**Methylocystis sp. strain SC2 grown with 10 mM versus 1 mM ammonium**

Methylocystis sp. SC2 is a methane-oxidising bacterium. Ammonia is a competing substrate of its particulate methane monooxygenase, which turns it into toxic hydroxylamine; hydroxylamine oxidoreductase (HAO) converts hydroxylamine on to nitrite. Cultures grown on methane with 10 mM ammonium were compared with cultures at the standard 1 mM, both harvested in mid-exponential phase.

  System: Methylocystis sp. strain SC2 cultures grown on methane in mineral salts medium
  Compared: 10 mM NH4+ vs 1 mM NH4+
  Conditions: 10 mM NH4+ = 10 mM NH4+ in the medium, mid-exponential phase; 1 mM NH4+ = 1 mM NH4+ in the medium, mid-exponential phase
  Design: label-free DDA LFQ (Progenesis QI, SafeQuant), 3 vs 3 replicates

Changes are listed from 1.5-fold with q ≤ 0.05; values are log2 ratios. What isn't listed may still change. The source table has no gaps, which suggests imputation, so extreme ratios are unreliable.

Of 1880 proteins tested, 62 were higher and 33 lower in “10 mM NH4+” than in “1 mM NH4+”.

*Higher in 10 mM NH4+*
  BN69_2211 – TonB-dependent siderophore receptor [J7Q953] — +5.1, 3/3 agree
  BN69_2212 – Uncharacterized protein [J7QQ97] — +3.8, 3/3 agree
  SC2p2_01190 – Multicopper oxidase type 3 [I4EBB9] — +2.8, 3/3 agree
  BN69_2214 – Putative signal transduction histidine kinase [J7QU55] — +2.3, 3/3 agree
  BN69_1393 – Putative TPR domain protein [J7Q453] — +2.1, 3/3 agree
  SC2p2_00070 – Uncharacterized protein [I4EB07] — +1.9, 3/3 agree
  BN69_0622 – Adenine specific DNA methyltransferase [J7QLQ9] — +1.8, 3/3 agree
  BN69_3412 – Uncharacterized protein [J7QTD8] — +1.8, 3/3 agree
  BN69_3242 – Hydroxylamine oxidase, Hao [J7QSX9] — +1.7, 3/3 agree
  BN69_3214 – Transcriptional regulator, GntR family with aminotransferase domain [J7QWA8] — +1.5, 3/3 agree
  cobB – Hydrogenobyrinate a,c-diamide synthase [J7QW43] — +1.5, 3/3 agree
  hcp – Hydroxylamine reductase [J7Q787] — +1.4, 3/3 agree
  BN69_0432 – Oxidoreductase FAD/NAD(P)-binding domain protein [J7QLE8] — +1.4, 3/3 agree
  BN69_2218 – Uncharacterized protein [J7Q4M9] — +1.3, 3/3 agree
  BN69_1389 – Uncharacterized protein [J7QS33] — +1.2, 3/3 agree
  BN69_2330 – Globin [J7QHM6] — +1.2, 3/3 agree
  BN69_0100 – Uncharacterized protein [J7QE82] — +1.1, 3/3 agree
  BN69_3241 – Putative HaoB [J7QAB0] — +1.1, 3/3 agree
  BN69_1382 – Extracellular solute-binding protein family 5 [J7QNB2] — +1.1, 3/3 agree
  BN69_2846 – Acriflavin resistance protein [J7Q9W0] — +1.0, 3/3 agree
  folE1 – GTP cyclohydrolase 1 [J7QHV9] — +1.0, 3/3 agree
  BN69_2435 – Cytochrome c oxidase subunit II [J7QHT1] — +1.0, 3/3 agree
  coxN – Cytochrome c oxidase subunit 1 [J7Q9G2] — +1.0, 3/3 agree
  BN69_0987 – Uncharacterized protein [J7QMJ9] — +0.9, 3/3 agree
  BN69_2438 – Cytochrome C oxidase subunit III [J7Q4T0] — +0.9, 3/3 agree
  BN69_1135 – Carbonic anhydrase [J7QFV8] — +0.9, 3/3 agree
  BN69_1392 – Monooxygenase FAD-binding [J7QNB9] — +0.9, 3/3 agree
  BN69_1151 – Uncharacterized protein [J7Q820] — +0.9, 3/3 agree
  BN69_2216 – Uncharacterized protein [J7Q956] — +0.9, 3/3 agree
  BN69_3122 – Cobaltochelatase, CobN subunit [J7QSM3] — +0.9, 3/3 agree
  BN69_3530 – Cytochrome-c peroxidase [J7QJD5] — +0.9, 3/3 agree
  rsmA – Ribosomal RNA small subunit methyltransferase A [J7QQ76] — +0.9, 3/3 agree
  BN69_1134 – Sulphate transporter [J7QRG3] — +0.9, 3/3 agree
  BN69_3117 – Precorrin-6y C5,15-methyltransferase (Decarboxylating), CbiE subunit [J7QSL8] — +0.8, 3/3 agree
  BN69_0054 – Iron-sulfur cluster assembly accessory protein [J7QNN6] — +0.8, 3/3 agree
  BN69_2443 – Secretion protein HlyD family protein [J7Q4T1] — +0.8, 3/3 agree
  SC2p2_01220 – Secretion protein HlyD family protein [I4EBC2] — +0.8, 3/3 agree
  BN69_2875 – Two component transcriptional regulator, winged helix family [J7QIB7] — +0.7, 3/3 agree
  BN69_3115 – Precorrin-4 C11-methyltransferase [J7QIQ5] — +0.7, 3/3 agree
  BN69_3201 – Uncharacterized protein [J7QA96] — +0.7, 3/3 agree
  BN69_3254 – Uncharacterized protein [J7QWD8] — +0.7, 3/3 agree
  BN69_0379 – Uncharacterized protein [J7QPI7] — +0.7, 3/3 agree
  BN69_0244 – FeS assembly scaffold SufA [J7QP60] — +0.7, 3/3 agree
  BN69_3123 – Cobalamin biosynthesis protein CobW [J7Q567] — +0.7, 3/3 agree
  BN69_1384 – Cytochrome-c peroxidase [J7QS28] — +0.7, 3/3 agree
  ahcY – Adenosylhomocysteinase [J7QP82] — +0.7, 3/3 agree
  BN69_1606 – Uncharacterized protein [J7Q8J7] — +0.7, 3/3 agree
  BN69_0613 – DGQHR domain protein [J7Q3N2] — +0.7, 3/3 agree
  BN69_2571 – Extracellular solute-binding protein family 3 [J7Q9K7] — +0.7, 3/3 agree
  BN69_0942 – Kazal domain protein [J7QMG9] — +0.7, 3/3 agree
  BN69_2549 – Uncharacterized protein [J7QUX3] — +0.7, 3/3 agree
  BN69_2215 – Transcriptional regulator, LysR family [J7QHJ3] — +0.7, 3/3 agree
  BN69_0418 – Uncharacterized protein [J7Q3J2] — +0.7, 3/3 agree
  BN69_3407 – Sulfate ABC transporter, periplasmic sulfate-binding protein [J7QTC1] — +0.6, 3/3 agree
  BN69_2876 – Integral membrane sensor signal transduction histidine kinase [J7Q9X3] — +0.6, 3/3 agree
  atpA2 – ATP synthase subunit alpha [I4EAK8] — +0.6, 3/3 agree
  SC2p2_01200 – Multicopper oxidase type 1 [I4EBC0] — +0.6, 3/3 agree
  BN69_0476 – SH3 type 3 domain protein [J7Q7A4] — +0.6, 3/3 agree
  BN69_2444 – RND efflux system, outer membrane lipoprotein, NodT family [J7QUQ2] — +0.6, 3/3 agree
  BN69_2235 – Carbonic anhydrase [J7QHK0] — +0.6, 3/3 agree
  BN69_2994 – Uncharacterized protein [J7QVY7] — +0.6, 3/3 agree
  BN69_0053 – PfkB domain protein [J7Q3B9] — +0.6, 3/3 agree

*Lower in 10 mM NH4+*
  BN69_2491 – RND efflux system, outer membrane lipoprotein, NodT family [J7Q9I1] — -1.4, 3/3 agree
  BN69_0550 – Uncharacterized protein [J7QF12] — -1.4, 3/3 agree
  BN69_2493 – Transporter, AcrB/AcrD/AcrF family [J7Q4U1] — -1.4, 3/3 agree
  BN69_0930 – Nitrogen regulatory protein P-II [J7QFL3] — -1.1, 3/3 agree
  BN69_2492 – Efflux transporter, RND family, MFP subunit [J7QR23] — -1.1, 3/3 agree
  BN69_2400 – Uncharacterized protein [J7QHR0] — -1.0, 3/3 agree
  BN69_0857 – Porin [J7QMA2] — -0.9, 3/3 agree
  SC2p2_00250 – Uncharacterized protein [I4EB25] — -0.9, 3/3 agree
  BN69_3203 – Carbonic anhydrase [J7Q583] — -0.9, 3/3 agree
  BN69_0040 – Uncharacterized protein [J7QE46] — -0.9, 3/3 agree
  BN69_3351 – Multicopper oxidase type 3 [J7QAG4] — -0.8, 3/3 agree
  BN69_2251 – Uncharacterized protein [J7Q970] — -0.8, 3/3 agree
  BN69_2238 – Transporter, AcrB/AcrD/AcrF family protein [J7Q4N5] — -0.8, 3/3 agree
  BN69_3490 – Uncharacterized protein [J7QJB4] — -0.8, 3/3 agree
  SC2p1_02160 – Uncharacterized protein [I4EAX5] — -0.8, 3/3 agree
  BN69_2056 – Uncharacterized protein [J7Q906] — -0.8, 3/3 agree
  avhB7 – Type IV secretory pathway protein, AvhB7 [I4EB43] — -0.8, 3/3 agree
  BN69_1690 – Transcription regulator, TetR-like [J7QGS4] — -0.7, 3/3 agree
  BN69_0580 – Heat shock protein Hsp20 [J7QF27] — -0.7, 3/3 agree
  BN69_2239 – Efflux transporter, RND family, MFP subunit [J7QU72] — -0.7, 3/3 agree
  avhB11 – Type IV secretory pathway protein, AvhB11 [I4EB39] — -0.7, 3/3 agree
  SC2p1_02150 – Putative patatin-like phospholipase [I4EAX4] — -0.7, 3/3 agree
  BN69_1289 – Uncharacterized protein [J7QRT9] — -0.7, 3/3 agree
  BN69_2999 – Radical SAM domain protein [J7QVY9] — -0.7, 3/3 agree
  BN69_2236 – Rhodanese domain protein [J7Q964] — -0.6, 3/3 agree
  BN69_2880 – Thioredoxin peroxidase (AhpC, alkyl hydroperoxide reductase) [J7QIB9] — -0.6, 3/3 agree
  SC2p2_00540 – Putative integron gene cassette protein [I4EB54] — -0.6, 3/3 agree
  BN69_0485 – O-methyltransferase family 2 [J7QEY1] — -0.6, 3/3 agree
  BN69_0213 – Uncharacterized protein [J7Q3F1] — -0.6, 3/3 agree
  SC2p2_00370 – Uncharacterized protein [I4EB37] — -0.6, 3/3 agree
  BN69_2254 – Beta-lactamase domain protein [J7QU84] — -0.6, 3/3 agree
  BN69_2374 – Oxidoreductase domain protein [J7QUI5] — -0.6, 3/3 agree
  SC2p2_00450 – Uncharacterized protein [I4EB45] — -0.6, 3/3 agree

Hydroxylamine oxidase (Hao), its partner HaoB and the hybrid cluster protein Hcp all rise, consistent with more hydroxylamine to detoxify. The largest increase is in a TonB-dependent siderophore receptor, accompanied by neighbouring genes such as BN69_2212 and a histidine kinase (BN69_2214). Three subunits of one RND efflux system (BN69_2491–2493) and the nitrogen regulatory protein P-II decrease.